## pnp Polyribonucleotide nucleotidyltransferase in Akkermansia muciniphila [B2UNA9]

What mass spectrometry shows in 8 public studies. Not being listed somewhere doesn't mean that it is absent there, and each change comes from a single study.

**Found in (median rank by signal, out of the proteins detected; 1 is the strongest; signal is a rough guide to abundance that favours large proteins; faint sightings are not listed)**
- cultured cells — rank 59 of 1400 (6 studies, 13 to 260)
- feces (Mus musculus with Bacteroides caecimuris with Akkermansia muciniphila) — rank 1400 of 3900 (1 study)

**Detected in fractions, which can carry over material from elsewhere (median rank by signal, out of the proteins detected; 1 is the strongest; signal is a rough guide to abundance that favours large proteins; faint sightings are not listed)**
- cultured cells, EV-free supernatant — rank 51 of 1000 (1 study)
- cultured cells, extracellular vesicles — rank 140 of 1500 (1 study)

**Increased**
- added Akkermansia muciniphila vs Bacteroides caecimuris alone, in control mice [feces of gnotobiotic mice colonized with Bacteroides caecimuris]: quantified only in wild type, +Akkermansia (n=6)
- added Akkermansia muciniphila vs Bacteroides caecimuris alone, in Hsp60-deleted mice [feces of gnotobiotic mice colonized with Bacteroides caecimuris]: quantified only in Hsp60 deletion, +Akkermansia (n=6)

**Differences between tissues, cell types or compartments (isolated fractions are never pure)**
- extracellular vesicles vs EV-free supernatant [secreted fractions of Akkermansia muciniphila culture medium]: 33-fold lower (n=3)